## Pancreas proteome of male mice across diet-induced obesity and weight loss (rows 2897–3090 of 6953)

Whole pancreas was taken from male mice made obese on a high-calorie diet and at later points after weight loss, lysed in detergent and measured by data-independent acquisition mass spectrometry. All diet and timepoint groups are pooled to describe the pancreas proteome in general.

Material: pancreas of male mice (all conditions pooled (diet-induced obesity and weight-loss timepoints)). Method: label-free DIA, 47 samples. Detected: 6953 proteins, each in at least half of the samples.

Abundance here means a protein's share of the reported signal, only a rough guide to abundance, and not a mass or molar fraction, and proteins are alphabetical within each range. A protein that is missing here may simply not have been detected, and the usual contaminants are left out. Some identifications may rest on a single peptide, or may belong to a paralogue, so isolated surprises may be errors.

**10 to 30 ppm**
Abcb1a (ATP-dependent translocase ABCB1); Acss2 (Acetyl-coenzyme A synthetase, cytoplasmic); Adhfe1 (Hydroxyacid-oxoacid transhydrogenase, mitochondrial); Afg2a (ATPase family gene 2 protein homolog A); Afm (Afamin); Akap12 (A-kinase anchor protein 12); Akt1 (RAC-alpha serine/threonine-protein kinase); Anp32e (Acidic leucine-rich nuclear phosphoprotein 32 family member E); Araf (Serine/threonine-protein kinase A-Raf); Arhgef10l (Rho guanine nucleotide exchange factor 10-like protein); Arl2 (ADP-ribosylation factor-like protein 2); Armc10 (Armadillo repeat-containing protein 10); Arvcf (Splicing regulator ARVCF); Ascc1 (Activating signal cointegrator 1 complex subunit 1); Aspscr1 (Tether containing UBX domain for GLUT4); Atg4b (Cysteine protease ATG4B); Atg5 (Autophagy protein 5); Bcas2 (Pre-mRNA-splicing factor SPF27); Bcs1l (Mitochondrial chaperone BCS1); Camk2d (Calcium/calmodulin-dependent protein kinase type II subunit delta); Ccdc22 (Coiled-coil domain-containing protein 22); Ccpg1 (Cell cycle progression protein 1); Cers2 (Ceramide synthase 2); Cers6 (Ceramide synthase 6); Chp1 (Calcineurin B homologous protein 1); Chst14 (Carbohydrate sulfotransferase 14); Ciao2b (Cytosolic iron-sulfur assembly component 2B); Cnih4 (Protein cornichon homolog 4).
Cnot9 (CCR4-NOT transcription complex subunit 9); Cntn6 (Contactin-6); Commd2 (COMM domain-containing protein 2); Comtd1 (Catechol O-methyltransferase domain-containing protein 1); Cpe (Carboxypeptidase E); Creb1 (Cyclic AMP-responsive element-binding protein 1); Ctsf (Cathepsin F); Ctss (Cathepsin S); Cyb5r1 (NADH-cytochrome b5 reductase 1); D1Pas1 (Putative ATP-dependent RNA helicase Pl10); Dcps (m7GpppX diphosphatase); Ddi2 (Protein DDI1 homolog 2); Ddx42 (ATP-dependent RNA helicase DDX42); Dennd2d (DENN domain-containing protein 2D); Dera (Deoxyribose-phosphate aldolase); Dguok (Deoxyguanosine kinase, mitochondrial); Dip2b (Disco-interacting protein 2 homolog B); Dnajc19 (Mitochondrial import inner membrane translocase subunit TIM14); Dnajc25 (DnaJ homolog subfamily C member 25); Dock7 (Dedicator of cytokinesis protein 7); Dolpp1 (Dolichyldiphosphatase 1); Eef1a2 (Elongation factor 1-alpha 2); Eif1a (Eukaryotic translation initiation factor 1A); Elp3 (Elongator complex protein 3); Enoph1 (Enolase-phosphatase E1); Epb41l2 (Band 4.1-like protein 2); Eps15l1 (Epidermal growth factor receptor substrate 15-like 1); Erap1 (Endoplasmic reticulum aminopeptidase 1).
Erlin2 (Erlin-2); Ermp1 (Endoplasmic reticulum metallopeptidase 1); Etfrf1 (Electron transfer flavoprotein regulatory factor 1); Fadd (FAS-associated death domain protein); Fads1 (Acyl-CoA (8-3)-desaturase); Fip1l1 (Pre-mRNA 3'-end-processing factor FIP1); Fkbp15 (FK506-binding protein 15); Flot2 (Flotillin-2); Fnbp1l (Formin-binding protein 1-like); Fndc3b (Fibronectin type III domain-containing protein 3B); Fry (Protein furry homolog); Gabarapl2 (Gamma-aminobutyric acid receptor-associated protein-like 2); Gfm2 (Ribosome-releasing factor 2, mitochondrial); Gga2 (ADP-ribosylation factor-binding protein GGA2); Ggta1 (N-acetyllactosaminide alpha-1,3-galactosyltransferase); Gm2a (Ganglioside GM2 activator); Gnl1 (Guanine nucleotide-binding protein-like 1); Gns (N-acetylglucosamine-6-sulfatase); Gsta2 (Glutathione S-transferase A2); Hdac6 (Protein deacetylase HDAC6); Hdhd5 (Haloacid dehalogenase-like hydrolase domain-containing 5); Hk1 (Hexokinase-1); Hmbs (Porphobilinogen deaminase); Hnrnpll (Heterogeneous nuclear ribonucleoprotein L-like); Hras (GTPase HRas); Hspa12b (Heat shock 70 kDa protein 12B); Irf6 (Interferon regulatory factor 6); Itih1 (Inter-alpha-trypsin inhibitor heavy chain H1).
Itpr3 (Inositol 1,4,5-trisphosphate-gated calcium channel ITPR3); Kdelr1 (ER lumen protein-retaining receptor 1); Kiaa0513 (Uncharacterized protein KIAA0513); Kif13a (Kinesin-like protein KIF13A); Lars2 (Probable leucine--tRNA ligase, mitochondrial); Lgals4 (Galectin-4); Limch1 (LIM and calponin homology domains-containing protein 1); Llgl2 (LLGL scribble cell polarity complex component 2); Lrrn4 (Leucine-rich repeat neuronal protein 4); Lztfl1 (Leucine zipper transcription factor-like protein 1); Mea1 (Male-enhanced antigen 1); Mgat1 (Alpha-1,3-mannosyl-glycoprotein 2-beta-N-acetylglucosaminyltransferase); Micos10 (MICOS complex subunit Mic10); Mphosph10 (U3 small nucleolar ribonucleoprotein protein MPP10); Mrc1 (Macrophage mannose receptor 1); Mrpl37 (Large ribosomal subunit protein mL37); Mrpl4 (Large ribosomal subunit protein uL4m); Mrrf (Ribosome-recycling factor, mitochondrial); Mtatp6 (ATP synthase F(0) complex subunit a); Mtss1 (Protein MTSS 1); Mup18/Mup6/Mup11/… (Major urinary protein 18); Mup20 (Major urinary protein 20); Myadm (Myeloid-associated differentiation marker); Myo5a (Unconventional myosin-Va); Nabp2 (SOSS complex subunit B1); Nat8f5 (Probable N-acetyltransferase family 8 member 5); Nefl (Neurofilament light polypeptide); Nfix (Nuclear factor 1 X-type).
Npepl1 (Probable aminopeptidase NPEPL1); Nudt19 (Acyl-coenzyme A diphosphatase NUDT19); Nup54 (Nuclear pore complex protein Nup54); Ociad2 (OCIA domain-containing protein 2); Osbpl8 (Oxysterol-binding protein-related protein 8); Oxa1l (Mitochondrial inner membrane protein OXA1L); P03987 (Ig gamma-3 chain C region); Pea15 (Astrocytic phosphoprotein PEA-15); Pes1 (Pescadillo homolog); Pin1 (Peptidyl-prolyl cis-trans isomerase NIMA-interacting 1); Plbd1 (Phospholipase B-like 1); Plcb3 (1-phosphatidylinositol 4,5-bisphosphate phosphodiesterase beta-3); Pnkp (Bifunctional polynucleotide phosphatase/kinase); Polr2c (DNA-directed RNA polymerase II subunit RPB3); Ppl (Periplakin); Ppp2r5e (Serine/threonine-protein phosphatase 2A 56 kDa regulatory subunit epsilon isoform); Prkca (Protein kinase C alpha type); Psme4 (Proteasome activator complex subunit 4); Psmf1 (Proteasome inhibitor PI31 subunit); Ptges2 (Prostaglandin E synthase 2); Ptgr1 (Prostaglandin reductase 1); Ptpn12 (Tyrosine-protein phosphatase non-receptor type 12); Pym1 (Partner of Y14 and mago); Q9CYI0 (Protein Njmu-R1); Rab25 (Ras-related protein Rab-25); Rab26 (Ras-related protein Rab-26); Rab35 (Ras-related protein Rab-35); Rab39b (Ras-related protein Rab-39B).
Rab5if (GEL complex subunit OPTI); Rad21 (Double-strand-break repair protein rad21 homolog); Rbm25 (RNA-binding protein 25); Rbm42 (RNA-binding protein 42); RO60 (RNA-binding protein Ro60); Rpp25l (Ribonuclease P protein subunit p25-like protein); Rrp12 (RRP12-like protein); Scrib (Protein scribble homolog); Scyl3 (Protein-associating with the carboxyl-terminal domain of ezrin); Shroom2 (Protein Shroom2); Slc12a2 (Solute carrier family 12 member 2); Slc25a15 (Mitochondrial ornithine transporter 1); Slc30a7 (Zinc transporter 7); Slc35b2 (Adenosine 3'-phospho 5'-phosphosulfate transporter 1); Slc35b3 (Adenosine 3'-phospho 5'-phosphosulfate transporter 2); Slc35c1 (GDP-fucose transporter 1); Slk (STE20-like serine/threonine-protein kinase); Smarca5 (SWI/SNF-related matrix-associated actin-dependent regulator of chromatin subfamily A member 5); Smarcc2 (SWI/SNF complex subunit SMARCC2); Snw1 (SNW domain-containing protein 1); Snx33 (Sorting nexin-33); Stk38l (Serine/threonine-protein kinase 38-like); Stx8 (Syntaxin-8); Sumo2 (Small ubiquitin-related modifier 2); Swi5 (DNA repair protein SWI5 homolog); Syn2 (Synapsin-2); Syne1 (Nesprin-1); Tbc1d4 (TBC1 domain family member 4).
Tbcel (Tubulin-specific chaperone cofactor E-like protein); Tent5c (Terminal nucleotidyltransferase 5C); Tfrc (Transferrin receptor protein 1); Tgfbi (Transforming growth factor-beta-induced protein ig-h3); Tmem231 (Transmembrane protein 231); Tmem259 (Membralin); Tomm34 (Mitochondrial import receptor subunit TOM34); Trappc10 (Trafficking protein particle complex subunit 10); Trappc5 (Trafficking protein particle complex subunit 5); Trip10 (Cdc42-interacting protein 4); Trpc4ap (Short transient receptor potential channel 4-associated protein); Tspo (Translocator protein); Tssc4 (U5 small nuclear ribonucleoprotein TSSC4); Tyw5 (tRNA wybutosine-synthesizing protein 5); Ube4b (Ubiquitin conjugation factor E4 B); Ubl3 (Ubiquitin-like protein 3); Ubxn2a (UBX domain-containing protein 2A); Usp12 (Ubiquitin carboxyl-terminal hydrolase 12); Vtn (Vitronectin); Washc1 (WASH complex subunit 1); Wasl (Actin nucleation-promoting factor WASL); Wdr77 (Methylosome protein WDR77); Wipi2 (WD repeat domain phosphoinositide-interacting protein 2); Wnk2 (Serine/threonine-protein kinase WNK2); Yars2 (Tyrosine--tRNA ligase, mitochondrial); Yipf1 (Protein YIPF1).